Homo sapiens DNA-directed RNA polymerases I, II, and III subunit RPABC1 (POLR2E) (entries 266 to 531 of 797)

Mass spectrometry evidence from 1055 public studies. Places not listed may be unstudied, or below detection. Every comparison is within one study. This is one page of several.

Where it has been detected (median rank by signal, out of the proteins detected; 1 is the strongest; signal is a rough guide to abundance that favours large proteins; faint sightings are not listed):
OCI-Ly1 cells: #2400 of 7900 (1 study)
OECM-1 cells: #2200 of 6700 (1 study)
mammary epithelial and breast cancer cell lines: #1800 of 4300 (1 study)
RD cells (Homo sapiens with Enterovirus A71): #1400 of 2600 (1 study)
HEL92.1.7 cells: #2100 of 5800 (1 study)
NLF cells: #1600 of 3600 (1 study)
TIG-3 cells: #2200 of 6700 (1 study)
MDA-MB-231 cells: #1900 of 4900 (30 studies, middle half 1400 to 2500)
umbilical cord blood: #1300 of 2200 (1 study)
peripheral blood mononuclear cells: #2200 of 6100 (4 studies, 1000 to 2700)
naive T cells: #2000 of 5400 (1 study)
MOLT-4 cells: #2100 of 5600 (2 studies, 1800 to 2300)
pancreatic cancer cell lines: #1600 of 3500 (1 study)
bone marrow plasma cells: #2000 of 4900 (2 studies, 1200 to 2700)
AsPC-1 cells: #1800 of 4000 (3 studies, 1600 to 2400)
frontal lobe: #1500 of 3000 (1 study)
lung tumor: #2100 of 5700 (4 studies, 1400 to 2700)
adipose-derived stem cells: #1600 of 3100 (1 study)
induced regulatory T cells: #1700 of 3500 (1 study)
mesenchymal stem cells: #2300 of 6800 (3 studies, 2200 to 4500)
bronchial epithelial cells: #1700 of 3700 (3 studies, 890 to 2200)
acute myeloid leukemia cells: #1800 of 4300 (1 study)
JSQ-3 cells: #1600 of 3300 (1 study)
SK-N-BE(2)-C cells: #1900 of 4700 (1 study)
astrocytes (Homo sapiens with Human immunodeficiency virus 1 with Severe acute respiratory syndrome coronavirus 2): #2100 of 5600 (1 study)
KG-1a cells: #2200 of 6000 (1 study)
iPSC-derived cardioids: #1900 of 4600 (1 study)
IGROV1 cells: #2000 of 5200 (1 study)
ABC-1 cells: #1600 of 3300 (1 study)
coronary artery endothelial cells: #2000 of 4700 (3 studies, 1900 to 2400)
C3A cells: #1700 of 3400 (1 study)
kidney endothelial cells: #2600 of 8500 (1 study)
KG-1 cells: #2200 of 6000 (1 study)
Capan-2 cells: #2000 of 4900 (1 study)
HFF-1 cells: #2000 of 4700 (4 studies, 1700 to 2800)
epidermal keratinocytes: #1700 of 3400 (2 studies, 1300 to 2000)
breast cell lines: #1400 of 2300 (1 study)
PC-3 cells: #2300 of 6600 (8 studies, middle half 2000 to 2700)
MO3.13 cells: #1400 of 2400 (2 studies, 990 to 1800)
CCRF-CEM cells: #1700 of 3600 (1 study)
HK-2 cells (Homo sapiens with Severe acute respiratory syndrome coronavirus 2): #1900 of 4300 (1 study)
endothelial colony forming cells: #2600 of 8300 (1 study)
A549 cells (Homo sapiens with Severe acute respiratory syndrome coronavirus 2): #1800 of 4100 (4 studies, 1700 to 2200)
HSMM-C3 cells: #1900 of 4100 (1 study)
CuFi-5 cells: #1800 of 3700 (1 study)
LN-229 cells: #1600 of 2900 (1 study)
N/TERT-1 keratinocytes: #2400 of 6900 (1 study)
hepatocyte-like cells: #1700 of 3300 (1 study)
QH cells: #1700 of 3500 (1 study)
BeWo b30 cells: #1800 of 4000 (1 study)
colorectal tumor: #2400 of 6600 (2 studies, 1700 to 3100)
SW480 cells: #2500 of 7200 (6 studies, 730 to 3200)
cerebellum: #1800 of 3700 (1 study)
iPS cells: #1800 of 3800 (4 studies, 1100 to 1900)
iPSC-derived midbrain dopaminergic neurons: #2400 of 6800 (2 studies, 1600 to 3200)
microglia: #2500 of 7200 (1 study)
AC16 cells (Homo sapiens with Severe acute respiratory syndrome coronavirus 2): #1900 of 4400 (1 study)
T47D cells: #2100 of 5200 (6 studies, 1400 to 2900)
iPSC-derived cardiomyocytes: #2300 of 6100 (6 studies, 1100 to 3000)
A673 cells: #2300 of 5900 (2 studies, 2100 to 2400)
HFFF-TERT fibroblasts (Homo sapiens with human cytomegalovirus): #2200 of 5800 (1 study)
ES-2 cells: #2100 of 4800 (1 study)
1411H cells: #1400 of 2100 (1 study)
ML-2 cells: #2300 of 5800 (1 study)
DKFZ-BT66 cells: #2200 of 5700 (1 study)
A-498 cells: #2200 of 5300 (2 studies, 2100 to 2300)
Hep3B2.1-7 cells: #2400 of 6600 (1 study)
HCCLM3 cells: #2300 of 5800 (1 study)
RKO cells: #2200 of 5200 (7 studies, 1200 to 3500)
KMS-34 cells: #2000 of 4700 (1 study)
granulosa cells: #2000 of 4600 (3 studies, 1900 to 2200)
prostate cancer organoids: #2500 of 7100 (1 study)
myotubes: #2100 of 4800 (1 study)
blood outgrowth endothelial cells: #2700 of 8300 (1 study)
luminal progenitor cells: #2300 of 5800 (1 study)
H4 neuroglioma cells: #1800 of 3500 (1 study)
astrocytes: #2100 of 4800 (2 studies, 1700 to 2400)
Expi293F cells: #1800 of 3400 (1 study)
bone marrow mesenchymal progenitor cells: #1800 of 3500 (1 study)
MM6 cells: #2300 of 5900 (1 study)
midbrain organoids: #2400 of 6300 (1 study)
bronchial epithelial cells (Homo sapiens with Severe acute respiratory syndrome-related coronavirus): #2200 of 5400 (1 study)
SUM159PT cells: #2300 of 5600 (5 studies, 720 to 3600)
liver metastasis: #2500 of 7000 (1 study)
CD3+ T cells: #1700 of 3100 (1 study)
VL-17A cells: #2400 of 6100 (1 study)
triple-negative breast cancer cells: #1500 of 2300 (1 study)
aortic endothelial cells: #2400 of 6100 (2 studies, 2300 to 2500)
esophagus: #2300 of 5800 (3 studies, 2200 to 4100)
Purkinje cells: #1800 of 3400 (1 study)
NB4 cells: #2400 of 6000 (1 study)
SK-OV-3 cells: #2100 of 4800 (3 studies, 1300 to 2600)
H4 cells: #2200 of 5100 (1 study)
nasal mucosa: #1900 of 4000 (1 study)
vertebra: #2300 of 5700 (1 study)
HBEC3-KT cells: #2100 of 4600 (1 study)
conventional CD4+ T cells: #1700 of 3000 (1 study)
CD4+CCR6+ T cells: #2200 of 5000 (1 study)
monocyte-derived macrophages: #2300 of 5800 (5 studies, 1300 to 3000)
OCI-AML5 cells: #2400 of 5900 (1 study)
1BR3-hTERT cells: #2700 of 7400 (1 study)
NCI-H1650 cells: #1800 of 3300 (1 study)
SK-N-SH cells (Homo sapiens with Severe acute respiratory syndrome coronavirus 2): #2100 of 4600 (1 study)
limbal epithelial stem cells: #2000 of 4100 (1 study)
PLB-985 cells: #2400 of 5900 (1 study)
BT-549 cells: #2400 of 5900 (4 studies, 840 to 3100)
HLE-B3 cells: #2100 of 4600 (1 study)
PNT1A cells: #2300 of 5300 (1 study)
HPB-ALL cells: #1800 of 3200 (1 study)
LOUCY cells: #1900 of 3600 (1 study)
HFFF2 cells (Homo sapiens with Human betaherpesvirus 5): #2600 of 6800 (1 study)
HUVEC-CS cells: #2400 of 5900 (1 study)
dentate gyrus: #2200 of 4900 (1 study)
MKL-1 cells (Homo sapiens with Merkel cell polyomavirus): #2000 of 3900 (1 study)
HPAF-II cells: #2000 of 3800 (2 studies, 1900 to 2000)
astrocytes (Homo sapiens with Severe acute respiratory syndrome coronavirus 2): #2400 of 5600 (1 study)
SKM-1 cells: #2500 of 6000 (1 study)
keratinocytes: #2100 of 4200 (5 studies, 1500 to 2600)
bronchial epithelial cells (Homo sapiens with Severe acute respiratory syndrome coronavirus 2): #2300 of 5400 (1 study)
hepatocytes: #2200 of 4800 (2 studies, 1900 to 2600)
RH36 cells: #2100 of 4300 (1 study)
regulatory T cells: #1800 of 3100 (1 study)
low-grade serous ovarian carcinoma cell lines: #2400 of 5500 (1 study)
MDA-MB-468 cells: #2400 of 5600 (5 studies, 1800 to 3300)
Huh7 cells (Homo sapiens with MERS coronavirus): #2600 of 6900 (1 study)
NIH:OVCAR-3 cells: #2200 of 4900 (1 study)
tonsil: #2300 of 5000 (1 study)
A549-hACE2 cells (Homo sapiens with Severe acute respiratory syndrome coronavirus 2): #2600 of 6700 (1 study)
lung: #2400 of 5800 (5 studies, 1600 to 3200)
activated CD4+ T cells: #1900 of 3400 (1 study)
dermal microvascular endothelial cells: #2600 of 6700 (2 studies, 2600 to 2700)
HSB-2 cells: #1800 of 3300 (1 study)
SaOS-2 cells: #2700 of 7000 (1 study)
CD8+ T cells: #1600 of 2600 (1 study)
KARPAS-45 cells: #1900 of 3400 (1 study)
SUIT-2 cells: #1600 of 2500 (1 study)
epidermis: #1600 of 2600 (1 study)
NBL-S cells: #2000 of 3900 (1 study)
breast tumor: #2200 of 4600 (5 studies, 1300 to 2600)
glioma stem cells: #3000 of 8500 (2 studies, 2800 to 3200)
786-O cells: #1500 of 2200 (1 study)
intestine: #1600 of 2600 (1 study)
PEER cells: #1900 of 3400 (1 study)
H1975 cells: #1800 of 3000 (1 study)
pancreatic neuroendocrine neoplasm: #2700 of 7000 (1 study)
iPSC-derived astrocytes (Homo sapiens with JC polyomavirus): #2800 of 7600 (1 study)
HMEC-1 cells: #1900 of 3300 (1 study)
skin fibroblasts: #2200 of 4500 (5 studies, 1800 to 2500)
MRC-5 cells: #2200 of 4700 (2 studies, 1600 to 2800)
SK-N-SH cells: #1900 of 3300 (1 study)
transplanted colon organoids: #2200 of 4700 (1 study)
hTERT RPE-1 cells: #2900 of 7800 (2 studies, 1900 to 3900)
pleura: #2400 of 5500 (1 study)
umbilical vein endothelial cells: #2500 of 5600 (4 studies, 1500 to 2500)
U-87 MG cells: #2800 of 7400 (3 studies, 550 to 2900)
1321N1 cells: #3400 of 11000 (1 study)
OVCAR-8 cells: #2600 of 6300 (2 studies, 2100 to 3200)
amniotic fluid cells: #1700 of 2700 (1 study)
A549-hACE2 cells: #2700 of 6700 (1 study)
Burkitt lymphoma tumor: #2300 of 4900 (1 study)
MDA-MB-231-LM2 cells: #2500 of 5600 (1 study)
embryoid bodies: #2800 of 7200 (1 study)
OE33 cells: #2200 of 4600 (2 studies, 2000 to 2500)
ovarian carcinoma: #2200 of 4400 (1 study)
skin-derived mast cells: #2100 of 4100 (1 study)
valve interstitial cells: #2900 of 7600 (1 study)
circulating osteoprogenitor cells: #1800 of 2900 (1 study)
HBLAK cells: #1600 of 2400 (1 study)
SQ20B cells: #1900 of 3200 (1 study)
monocytes (Homo sapiens with Zika virus): #1800 of 2800 (1 study)
tumor: #2600 of 6200 (1 study)
mammary xenograft tumor (Homo sapiens with Mus musculus): #3000 of 8100 (1 study)
HFFF-TERT fibroblasts: #2800 of 6900 (2 studies, 2600 to 3000)
articular chondrocytes: #2900 of 7200 (1 study)
LM3 cells: #2400 of 5300 (1 study)
HPDE cells: #1700 of 2500 (1 study)
P12-ICHIKAWA cells: #1900 of 3300 (1 study)
Hs 578T cells: #2500 of 5600 (2 studies, 1900 to 3200)
GP2d cells: #2700 of 6200 (1 study)
OVSAHO cells: #2400 of 5000 (1 study)
VM-Cub-1 cells: #1700 of 2400 (1 study)
MOLT-16 cells: #2000 of 3400 (1 study)
mature monocyte-derived dendritic cells (Homo sapiens with human herpesvirus 2): #2100 of 3800 (1 study)
Mono-Mac-6 cells: #2600 of 6000 (1 study)
KURAMOCHI cells: #2400 of 5100 (1 study)
epidermis of skin equivalent: #2100 of 3700 (1 study)
HFFF-TERT fibroblasts (Homo sapiens with Vaccinia virus): #2800 of 6900 (2 studies, 2600 to 3100)
pancreas: #2700 of 6300 (2 studies, 1700 to 3700)
ovarian tumor: #2900 of 7300 (3 studies, 1700 to 3000)
skull: #2200 of 4200 (2 studies, 2000 to 2400)
olfactory neuroepithelial cells: #1800 of 2900 (1 study)
monocytes: #1900 of 3000 (3 studies, 1500 to 2200)
pericytes: #2800 of 6500 (1 study)
ALL-SIL cells: #2000 of 3300 (1 study)
induced hepatocytes: #2600 of 5900 (1 study)
brain microvascular endothelial cells: #2400 of 4900 (5 studies, 2200 to 2900)
prostate tumor orthograft (Homo sapiens with Mus musculus): #1900 of 3000 (1 study)
vertebra bone marrow: #2600 of 5400 (1 study)
cervical squamous cell carcinoma cells: #2800 of 6300 (1 study)
cardiac organoids: #2800 of 6600 (1 study)
hepatic stellate cells: #2800 of 6400 (1 study)
LGG275 astrocytoma cells: #2600 of 5300 (1 study)
UM-UC-3 cells: #2300 of 4100 (2 studies, 2100 to 2500)
neutrophils: #1900 of 2900 (1 study)
SK-N-SH cells (Homo sapiens with Japanese encephalitis virus): #2000 of 3200 (1 study)
cortical organoids: #2500 of 4900 (4 studies, 2100 to 4000)
SK-BR-3 cells: #2600 of 5600 (3 studies, 1500 to 3600)
NCI-H838 cells: #2000 of 3100 (1 study)
HGEK-16 gingival keratinocytes (Homo sapiens with Aggregatibacter aphrophilus with Aggregatibacter actinomycetemcomitans): #2100 of 3300 (1 study)
liver sinusoidal endothelial cells: #2900 of 6800 (1 study)
memory T cells: #2700 of 5500 (1 study)
brain: #2500 of 5100 (3 studies, 2400 to 3500)
KGN cells: #2300 of 4100 (3 studies, 2100 to 2500)
enteroids: #2800 of 6300 (1 study)
HFF-1 cells (Homo sapiens with Human betaherpesvirus 5): #2500 of 5100 (1 study)
Hs 766T cells: #1900 of 2700 (1 study)
BT-20 cells: #2800 of 6000 (2 studies, 2600 to 3000)
MRC-5 cells (Homo sapiens with Simian adenovirus Y25 with Severe acute respiratory syndrome coronavirus 2): #2800 of 5900 (1 study)
SK-MEL-239 cells: #2500 of 4700 (1 study)
cholangiocytes: #3100 of 7500 (1 study)
SW48 cells: #2100 of 3400 (1 study)
breast: #2900 of 6600 (2 studies, 2700 to 3200)
HGEK-16 gingival keratinocytes (Homo sapiens with Aggregatibacter actinomycetemcomitans): #2100 of 3300 (1 study)
iPSC-derived neural cells: #3300 of 8300 (1 study)
ARPE-19 cells: #2900 of 6600 (2 studies, 2300 to 3600)
bone marrow stromal stem cells: #2200 of 3700 (1 study)
monocyte-derived mature dendritic cells (Homo sapiens with Human alphaherpesvirus 2): #2300 of 3900 (1 study)
pericytes (Homo sapiens with Human immunodeficiency virus 1 with Severe acute respiratory syndrome coronavirus 2): #3000 of 6500 (1 study)
Caco-2 cells: #2700 of 5200 (5 studies, 1700 to 3500)
sperm: #3000 of 6800 (2 studies, 1600 to 4500)
BT40 cells: #2500 of 4600 (1 study)
HGEK-16 gingival keratinocytes: #2000 of 3100 (1 study)
HaCaT cells (Homo sapiens with Human alphaherpesvirus 1): #2800 of 5800 (1 study)
pancreatic tumor: #3400 of 8200 (2 studies, 3300 to 3400)
HFFF-TERT fibroblasts (Homo sapiens with Human betaherpesvirus 5): #3300 of 7800 (1 study)
Caco-2 cells (Homo sapiens with Severe acute respiratory syndrome coronavirus 2): #2600 of 5100 (4 studies, 1600 to 2900)
iPSC-derived macrophages: #2700 of 5300 (3 studies, 2100 to 5200)
LM2 cells: #3200 of 7400 (1 study)
patient-derived glioblastoma cells: #2400 of 4100 (1 study)
SK-N-SH cells (Homo sapiens with West Nile virus): #2100 of 3200 (1 study)
glioblastoma cells: #3100 of 6800 (4 studies, 1500 to 4200)
92-1 cells: #2000 of 2900 (1 study)
OV81.2 cells: #3200 of 7200 (1 study)
pericytes (Homo sapiens with Severe acute respiratory syndrome coronavirus 2): #3000 of 6500 (1 study)
KBM-7 cells: #3300 of 7500 (1 study)
iPSC-derived microglia: #3100 of 6700 (2 studies, 2700 to 3500)
honeycomb cyst airway: #2200 of 3500 (1 study)
KM12L4a cells: #2800 of 5600 (1 study)
prefrontal cortex: #3500 of 8500 (1 study)
SNU-423 cells: #3100 of 6600 (1 study)
foreskin fibroblasts: #2700 of 5100 (2 studies, 1800 to 3600)
trophectoderm stem cells: #2100 of 3000 (1 study)
pelvis bone marrow: #2800 of 5500 (1 study)
low-density neutrophils: #2200 of 3200 (1 study)
stratum corneum: #2300 of 3500 (1 study)
naive pluripotent stem cells: #2500 of 4300 (1 study)
colon: #2500 of 4400 (5 studies, 1700 to 3000)
monocyte-derived mature dendritic cells: #2400 of 3900 (1 study)
urothelial tumor cells: #2300 of 3700 (1 study)
thoracic aorta: #3200 of 6800 (1 study)
PeTa cells: #2300 of 3700 (1 study)
HGEK-16 gingival keratinocytes (Homo sapiens with Aggregatibacter aphrophilus): #2200 of 3300 (1 study)
organotypic epidermis: #3100 of 6700 (1 study)
K029A cells: #3100 of 6600 (1 study)
cancer-associated fibroblasts: #3200 of 6700 (2 studies, 2900 to 3400)
pheochromocytoma cells: #2300 of 3600 (1 study)